## LYRM9 (LYR motif containing 9) in Sus scrofa

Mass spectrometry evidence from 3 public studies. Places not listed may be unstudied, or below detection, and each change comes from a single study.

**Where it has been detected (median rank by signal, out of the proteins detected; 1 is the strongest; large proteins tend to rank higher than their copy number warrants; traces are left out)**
• granulosa cells: rank 1800 of 3100 (1 study)
• longissimus dorsi muscle: rank 2900 of 5100 (1 study)

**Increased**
• backfat of Ningxiang barrow pigs; 240 days vs 60 days of age: 1.3× (n=3)